# Chromodomain helicase DNA binding protein 3 (Chd3) in Rattus norvegicus

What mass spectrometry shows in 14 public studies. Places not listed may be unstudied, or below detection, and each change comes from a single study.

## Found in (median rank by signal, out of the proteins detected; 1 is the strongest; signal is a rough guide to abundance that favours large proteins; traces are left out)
PC12 cells: rank 850 of 3600 (1 study)
kidney tubules: rank 1700 of 5900 (1 study)
R28 cells: rank 1600 of 4200 (1 study)
cortical neurons: rank 1700 of 4700 (1 study)
INS-1 cells: rank 1900 of 5000 (1 study)
INS-1E cells: rank 2800 of 10000 (1 study)
thymus: rank 2000 of 3800 (1 study)
cultured neuronal cells: rank 2700 of 6300 (1 study)
bone marrow mesenchymal stromal cells: rank 3300 of 7300 (1 study)
heart primordium: rank 3800 of 7200 (1 study)
primitive heart tube: rank 4600 of 7100 (1 study)
hippocampus: rank 5300 of 8500 (2 studies, 4600 to 5900)

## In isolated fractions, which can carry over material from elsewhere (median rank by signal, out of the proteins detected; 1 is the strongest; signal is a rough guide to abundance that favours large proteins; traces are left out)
L6 myoblasts, membranes: rank 700 of 6200 (1 study)
INS-1E cells, nucleus: rank 880 of 9300 (1 study)
INS-1E cells, membranes: rank 1800 of 9300 (1 study)

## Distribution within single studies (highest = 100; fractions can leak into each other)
fractions of INS-1E cells: nucleus 100, membranes 26, whole 15, cytoplasm 1

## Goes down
membrane-enriched fraction of rat L6 myoblast cell line differentiated into myotubes | 3 days of differentiation vs undifferentiated myoblasts | 1.7-fold (n=3)
membrane-enriched fraction of rat L6 myoblast cell line differentiated into myotubes | 7-day myotubes vs undifferentiated myoblasts | 1.9-fold (n=3)

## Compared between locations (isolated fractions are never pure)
Rattus norvegicus INS-1E cells | cytoplasm vs total lysate | 13-fold lower (n=3)
Rattus norvegicus INS-1E cells | nucleus vs total lysate | 6.4-fold higher (n=3)

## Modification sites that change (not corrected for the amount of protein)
S1433 and/or S1437 phosphorylation (F1LPP8): differentiated rat L6 myotubes | hyperosmotic stress vs untreated | 2.2-fold lower (n=3)
T1373 phosphorylation (F1LPP8): differentiated rat L6 myotubes | hyperosmotic stress vs untreated | 1.9-fold higher (n=3)